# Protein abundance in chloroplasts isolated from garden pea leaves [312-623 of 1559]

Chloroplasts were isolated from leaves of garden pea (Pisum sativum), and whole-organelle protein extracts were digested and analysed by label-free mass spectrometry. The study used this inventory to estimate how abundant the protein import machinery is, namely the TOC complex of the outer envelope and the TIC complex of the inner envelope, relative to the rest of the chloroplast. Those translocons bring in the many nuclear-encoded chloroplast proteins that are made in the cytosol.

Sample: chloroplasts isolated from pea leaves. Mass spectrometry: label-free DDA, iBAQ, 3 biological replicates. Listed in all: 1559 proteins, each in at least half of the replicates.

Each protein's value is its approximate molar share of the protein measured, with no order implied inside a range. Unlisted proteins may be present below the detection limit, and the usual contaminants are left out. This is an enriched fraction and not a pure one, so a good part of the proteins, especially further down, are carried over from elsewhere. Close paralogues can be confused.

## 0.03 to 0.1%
gene_name	protein_name
KIW84_011471	Protease Do-like 1
KIW84_012045	HMA domain-containing protein
KIW84_015875	ATP phosphoribosyltransferase
KIW84_024407	Rhodanese domain-containing protein
KIW84_025452	Mg-protoporphyrin IX chelatase
KIW84_030058	Cyanobacterial aminoacyl-tRNA synthetase CAAD domain-containing protein
KIW84_030677	PsbP domain-containing protein 1
KIW84_036279	Transaldolase
KIW84_042131	ATP-dependent Clp protease proteolytic subunit
KIW84_045689	Protein FLUORESCENT IN BLUE LIGHT, chloroplastic
KIW84_053562	Glutathione S-transferase dhar3
KIW84_056821	Thioredoxin domain-containing protein
KIW84_058050	Glyoxylate/succinic semialdehyde reductase 2
KIW84_063336	Multiple organellar RNA editing factor 2
KIW84_065065	50S ribosomal protein L21, chloroplastic
KIW84_065976	Fructose-bisphosphate aldolase
KIW84_066511	2-isopropylmalate synthase
KIW84_071019	Uncharacterized protein
KIW84_072339	Chlorophyll a-b binding protein, chloroplastic
KIW84_072486	3-hydroxyacyl-[acyl-carrier-protein] dehydratase
KIW84_073203	Ferredoxin--nitrite reductase, chloroplastic
KIW84_074924	Protein RETICULATA-RELATED 4

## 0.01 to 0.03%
gene	protein_name
Bccp	Biotin carboxyl carrier protein
GATA	Glutamyl-tRNA(Gln) amidotransferase subunit A, chloroplastic/mitochondrial
HO1	heme oxygenase (biliverdin-producing)
KIW84_010146	Translation initiation factor IF-2, chloroplastic
KIW84_010293	Glyceraldehyde-3-phosphate dehydrogenase
KIW84_010529	adenylate kinase
KIW84_010534	Cytochrome P450 monooxygenase 28
KIW84_010617	Inositol-1-monophosphatase
KIW84_010733	Peptidase S49 domain-containing protein
KIW84_010769	dihydropyrimidine dehydrogenase (NADP(+))
KIW84_011032	Fe-S cluster assembly factor HCF101, chloroplastic
KIW84_011219	arginine--tRNA ligase
KIW84_011276	Thioredoxin domain-containing protein
KIW84_011413	Isocitrate dehydrogenase
KIW84_011729	Alpha-1,4 glucan phosphorylase
KIW84_011771	Chaperone protein ClpB3
KIW84_011804	DUF3598 domain-containing protein
KIW84_012179	Rubisco LSMT substrate-binding domain-containing protein
KIW84_013161	Clp R domain-containing protein
KIW84_013438	RRM domain-containing protein
KIW84_014499	ribose-5-phosphate isomerase
KIW84_014837	Plastid lipid-associated protein/fibrillin conserved domain-containing protein
KIW84_014981	indole-3-glycerol-phosphate synthase
KIW84_015040	Acyl carrier protein
KIW84_015539	Receptor-interacting protein
KIW84_015542	3(2),5-bisphosphate nucleotidase
KIW84_015703	Cytochrome P450-dit2
KIW84_015708	Phospho-2-dehydro-3-deoxyheptonate aldolase
KIW84_020274	Cell division protein FtsZ 1
KIW84_020287	Uncharacterized protein
KIW84_020582	Peptidyl-prolyl cis-trans isomerase
KIW84_021039	Ferritin
KIW84_021361	fructokinase
KIW84_021697	NADH dehydrogenase [ubiquinone] iron-sulfur protein 3
KIW84_022096	Glucose-6-phosphate isomerase
KIW84_022209	NAD(P)-binding domain-containing protein
KIW84_022515	Metallo-beta-lactamase domain-containing protein
KIW84_022871	Methionine aminopeptidase
KIW84_023345	Protein NLRC3
KIW84_023471	Photosynthetic NDH subunit of lumenal location 2
KIW84_023900	oligopeptidase A
KIW84_024015	Inactive shikimate kinase like 2
KIW84_024032	NAD(P)-binding domain-containing protein
KIW84_024451	Diaminopimelate decarboxylase 1
KIW84_024496	Uncharacterized protein
KIW84_024809	Thioredoxin domain-containing protein
KIW84_025056	Branched-chain-amino-acid aminotransferase
KIW84_025091	Protein ABCI7, chloroplastic
KIW84_025236	Thylakoid lumenal protein TL20.3, chloroplastic
KIW84_025271	Clp R domain-containing protein
KIW84_025290	PGR5-like protein 1A
KIW84_025448	Cytochrome P450 97B2, chloroplastic
KIW84_030328	Sec-independent protein translocase protein TATA, chloroplastic
KIW84_030541	ATP-dependent Clp protease proteolytic subunit
KIW84_030702	4Fe-4S ferredoxin-type domain-containing protein
KIW84_030752	RNA helicase
KIW84_030765	Peptidyl-prolyl cis-trans isomerase
KIW84_030903	Peptidase S9 prolyl oligopeptidase catalytic domain-containing protein
KIW84_030981	NADH dehydrogenase [ubiquinone] iron-sulfur protein 5-B
KIW84_031039	Peptide chain release factor apg3
KIW84_031071	Uncharacterized protein
KIW84_031242	Uncharacterized protein
KIW84_031350	Cyclin delta-3
KIW84_032151	Uncharacterized protein
KIW84_032202	Chalcone isomerase domain-containing protein
KIW84_032323	Thioredoxin domain-containing protein
KIW84_032577	UDP-sulfoquinovose synthase
KIW84_032860	Cysteine synthase
KIW84_032907	polyribonucleotide nucleotidyltransferase
KIW84_033054	acetate--CoA ligase
KIW84_033132	Light-regulated protein
KIW84_033143	Mitochondrial phosphate carrier protein 3
KIW84_033204	phenylalanine--tRNA ligase
KIW84_033205	ATP-dependent Clp protease proteolytic subunit
KIW84_033349	Cytochrome c domain-containing protein
KIW84_033407	Biotin carboxyl carrier protein of acetyl-CoA carboxylase
KIW84_033921	Protein FATTY ACID EXPORT 3, chloroplastic
KIW84_034017	diaminopimelate epimerase
KIW84_034137	Chlorophyll synthase
KIW84_034266	acetyl-CoA carboxytransferase
KIW84_034414	Uncharacterized protein
KIW84_035936	Mitochondrial porin
KIW84_040003	Outer envelope pore protein 37
KIW84_040272	Variant 5
KIW84_040294	Translation initiation factor IF-3
KIW84_040487	Transmembrane protein
KIW84_040607	VOC domain-containing protein
KIW84_040625	Stress-response A/B barrel domain-containing protein
KIW84_040770	Uncharacterized protein
KIW84_040796	Dihydrolipoyl dehydrogenase
KIW84_041051	Acyl carrier protein
KIW84_041343	DUF3119 family protein
KIW84_041491	PPIase cyclophilin-type domain-containing protein
KIW84_042086	PGR5-like protein 1A
KIW84_042157	transaldolase
KIW84_042217	asparagine--tRNA ligase
KIW84_042400	Smr domain-containing protein
KIW84_042651	Zeaxanthin epoxidase, chloroplastic
KIW84_042735	4-hydroxy-tetrahydrodipicolinate reductase
KIW84_042780	Geranylgeranyl diphosphate synthase
KIW84_042961	Protein CHAPERONE-LIKE PROTEIN OF POR1, chloroplastic
KIW84_042992	Transmembrane protein
KIW84_043098	Universal stress protein
KIW84_043149	Phosphoserine aminotransferase
KIW84_043311	Variant 2
KIW84_043710	Aldehyde dehydrogenase 2 member B7
KIW84_043919	Single-stranded DNA-binding protein WHY1, chloroplastic
KIW84_044067	Obg-like ATPase 1
KIW84_044928	ADP/ATP translocase
KIW84_045153	SRP54-type proteins GTP-binding domain-containing protein
KIW84_045255	NADH:ubiquinone oxidoreductase-like 20kDa subunit domain-containing protein
KIW84_045578	Pyruvate dehydrogenase E1 component subunit alpha
KIW84_045588	Cyanobacterial aminoacyl-tRNA synthetase CAAD domain-containing protein
KIW84_045972	Glucose-6-phosphate 1-dehydrogenase
KIW84_046107	1-deoxy-D-xylulose-5-phosphate reductoisomerase
KIW84_046215	glutamate--tRNA ligase
KIW84_046351	peptidylprolyl isomerase
KIW84_050017	Probable alanine--tRNA ligase, chloroplastic
KIW84_050104	Ribosome-binding factor A, chloroplastic
KIW84_050277	Outer envelope pore protein 21
KIW84_050279	peptidylprolyl isomerase
KIW84_050541	Uncharacterized protein
KIW84_050742	lactoylglutathione lyase
KIW84_051143	Protein TIC 55
KIW84_051205	DUF7880 domain-containing protein
KIW84_051227	Omega-amidase
KIW84_051357	Rubredoxin-like domain-containing protein
KIW84_051485	Protein TIC 22
KIW84_051556	proline--tRNA ligase
KIW84_051811	Rubredoxin-like domain-containing protein
KIW84_052208	SAM domain-containing protein
KIW84_052493	PsbP domain-containing protein 4
KIW84_052564	NAD(P)H-quinone oxidoreductase subunit M, chloroplastic
KIW84_052724	Chaperone protein dnaJ A6
KIW84_052914	S1 motif domain-containing protein
KIW84_052927	Phytoene dehydrogenase
KIW84_052982	cysteine desulfurase
KIW84_053218	Chlororespiratory reduction 42
KIW84_053242	FHA domain-containing protein
KIW84_053472	Rhodanese-like domain-containing protein 11
KIW84_053784	Differentiation-associated protein 1
KIW84_053866	Uroporphyrinogen decarboxylase
KIW84_054049	Myb-like domain-containing protein
KIW84_054168	Protein TIC 40
KIW84_054178	NAD(P)H-quinone oxidoreductase subunit N, chloroplastic
KIW84_054374	Protein phosphatase
KIW84_054376	Malonyl-CoA:ACP transacylase (MAT) domain-containing protein
KIW84_054929	Imidazole glycerol phosphate synthase hisHF
KIW84_054967	Uncharacterized protein
KIW84_055048	Tryptophan synthase
KIW84_055507	4-(cytidine 5-diphospho)-2-C-methyl-D-erythritol kinase
KIW84_055677	phosphoserine phosphatase
KIW84_055786	ATP synthase subunit O, mitochondrial
KIW84_055830	Protein TAB2 chloroplastic
KIW84_056036	50S ribosomal protein L27, chloroplastic
KIW84_056706	Protein DJ-1 B
KIW84_056748	Transmembrane protein
KIW84_056920	Protein RETICULATA-RELATED 1, chloroplastic
KIW84_057006	Uncharacterized protein
KIW84_057316	Uncharacterized protein
KIW84_057699	4-hydroxy-3-methylbut-2-en-1-yl diphosphate synthase (Ferredoxin), chloroplastic
KIW84_057823	Histone H2A
KIW84_057846	Outer envelope pore protein 16
KIW84_057890	NADH-quinone oxidoreductase subunit D domain-containing protein
KIW84_060220	Outer envelope pore protein 24
KIW84_060874	Plastid-lipid-associated protein 8
KIW84_061175	Long chain acyl-CoA synthetase 9
KIW84_061360	superoxide dismutase
KIW84_061499	Rho termination factor-like N-terminal domain-containing protein
KIW84_061767	Carbohydrate kinase PfkB domain-containing protein
KIW84_061833	glutamate N-acetyltransferase
KIW84_062084	Carotene epsilon-monooxygenase, chloroplastic
KIW84_062254	DUF7148 domain-containing protein
KIW84_062791	Thioredoxin reductase
KIW84_062793	Plastid-lipid-associated protein 13
KIW84_062817	magnesium chelatase
KIW84_062846	Elongation factor TypA-like svr3
KIW84_063209	Armadillo-like repeats domain-containing protein
KIW84_063502	NADH dehydrogenase [ubiquinone] 1 alpha subcomplex subunit 13
KIW84_063559	Pyruvate kinase
KIW84_063637	Plastid-lipid-associated protein 6
KIW84_063968	Zeta-carotene desaturase
KIW84_064018	Uncharacterized protein
KIW84_064050	DUF1995 domain-containing protein
KIW84_064259	DEAD-box ATP-dependent RNA helicase 3
KIW84_064321	Protoporphyrinogen oxidase
KIW84_064325	(S)-ureidoglycine aminohydrolase cupin domain-containing protein
KIW84_064327	Protein translocase subunit SecA
KIW84_064411	CP12 domain-containing protein
KIW84_064704	Histone H2B.3, variant 3
KIW84_064883	NADH-quinone oxidoreductase subunit D domain-containing protein
KIW84_064933	Anion-transporting ATPase-like domain-containing protein
KIW84_065019	ATP synthase subunit d, mitochondrial
KIW84_065047	Dihydrolipoamide acetyltransferase component of pyruvate dehydrogenase complex
KIW84_065128	S1 motif domain-containing protein
KIW84_065149	Light-harvesting complex-like protein ohp2
KIW84_065342	Short-chain dehydrogenase TIC 32
KIW84_066128	Dihydrolipoamide acetyltransferase component of pyruvate dehydrogenase complex
KIW84_066208	ACT domain-containing protein ACR
KIW84_066365	PsbP C-terminal domain-containing protein
KIW84_066388	CobW C-terminal domain-containing protein
KIW84_066451	Proteasome subunit alpha type-2
KIW84_066462	Variant 2
KIW84_066600	CBM20 domain-containing protein
KIW84_070097	peptidylprolyl isomerase
KIW84_070139	Uncharacterized protein
KIW84_070406	signal peptidase I
KIW84_070559	Mitochondrial ATP synthase subunit G protein
KIW84_070608	ABC transporter I member 6
KIW84_070730	Nucleoside diphosphate kinase
KIW84_070766	6-phosphogluconate dehydrogenase, decarboxylating
KIW84_070820	monodehydroascorbate reductase (NADH)
KIW84_070865	Puromycin-sensitive aminopeptidase
KIW84_071393	Uncharacterized protein
KIW84_071420	peptidylprolyl isomerase
KIW84_071688	AIG1-type G domain-containing protein
KIW84_071755	Uncharacterized protein
KIW84_071782	DUF177 domain-containing protein
KIW84_071829	Uncharacterized protein
KIW84_071920	Bifunctional aspartokinase/homoserine dehydrogenase 1
KIW84_072048	pyruvate dehydrogenase (acetyl-transferring)
KIW84_072102	Uncharacterized protein
KIW84_072338	Chlorophyll a-b binding protein, chloroplastic
KIW84_072548	GTP cyclohydrolase II
KIW84_073101	Acyl-[acyl-carrier-protein] desaturase
KIW84_073255	Variant 2
KIW84_073325	10 kDa chaperonin
KIW84_073493	SET domain-containing protein
KIW84_074015	Enoyl-[acyl-carrier-protein] reductase
KIW84_074055	Peptidyl-prolyl cis-trans isomerase
KIW84_074118	Saccharopine dehydrogenase NADP binding domain-containing protein
KIW84_074218	Uncharacterized protein
KIW84_074348	4-hydroxy-3-methylbut-2-enyl diphosphate reductase
KIW84_074374	Secoisolariciresinol dehydrogenase-like
KIW84_074381	Photosystem I subunit O
KIW84_074402	Water stress and hypersensitive response domain-containing protein
KIW84_074410	Ferredoxin
KIW84_074473	MAR-binding filament-like protein 1-1
KIW84_074729	Protein TIC 214
KIW84_074774	Protein LOW PSII ACCUMULATION 2, chloroplastic
KIW84_074865	tRNA-binding domain-containing protein
KIW84_075429	PDZ domain-containing protein
KIW84_075608	Trigger factor ribosome-binding bacterial domain-containing protein
KIW84_075719	Dityrosine synthesis enzyme
KIW84_076220	Uncharacterized protein
KIW84_076434	transketolase
KIW84_076528	NAD(P)-binding domain-containing protein
KIW84_076580	uracil phosphoribosyltransferase
KIW84_076637	Fructokinase-like 1
KIW84_076661	Uncharacterized protein
KIW84_076692	Bifunctional monothiol glutaredoxin-S16
KIW84_076704	Rhodanese-like domain-containing protein 10
KIW84_076767	GYF domain-containing protein
KIW84_076784	Macrophage migration inhibitory factor homolog
KIW84_076883	Uncharacterized protein
KIW84_076939	Protein LOW PSII ACCUMULATION 3
KIW84_076940	ACT domain-containing protein ACR
KIW84_076945	Photosynthetic NDH subunit of subcomplex B 1
KIW84_077015	AB hydrolase-1 domain-containing protein
KIW84_077021	Post-illumination chlorophyll fluorescence increase
KIW84_077062	Plasma membrane sulfite pump involved in sulfite metabolism
MDH	Malate dehydrogenase
OPDAR	12-oxophytodienoate reductase 11

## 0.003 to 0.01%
gene	protein
GATB	Glutamyl-tRNA(Gln) amidotransferase subunit B, chloroplastic/mitochondrial
KIW84_010430	Small ribosomal subunit protein uS14c
KIW84_012463	Inactive shikimate kinase like 1, chloroplastic
KIW84_014647	CBBY-like protein
KIW84_030314	FAD/NAD(P)-binding oxidoreductase family protein
KIW84_030628	Variant 2
KIW84_031567	Uncharacterized protein
KIW84_032194	DUF6737 domain-containing protein
KIW84_035019	Iron-sulfur cluster biosynthesis family protein
KIW84_040150	leucine--tRNA ligase
KIW84_040333	ATP synthase subunit gamma, mitochondrial
KIW84_041239	NAD(P)-binding domain-containing protein
KIW84_042842	Maf-like protein
KIW84_044339	Cytochrome P450 monooxygenase 37
KIW84_046315	Lysine--tRNA ligase
KIW84_046336	glycine--tRNA ligase
KIW84_050679	tryptophan--tRNA ligase
KIW84_052142	Superoxide dismutase
KIW84_052975	Glycine-rich RNA-binding protein
KIW84_053043	threonine--tRNA ligase
KIW84_056180	MGS-like domain-containing protein
KIW84_062292	Myb-like DNA-binding protein bas1, variant 2
KIW84_065515	sulfate adenylyltransferase
KIW84_070666	phosphoribosylformylglycinamidine synthase
KIW84_074367	DUF1279 domain-containing protein
KIW84_076172	Uncharacterized protein
KIW84_076834	D-3-phosphoglycerate dehydrogenase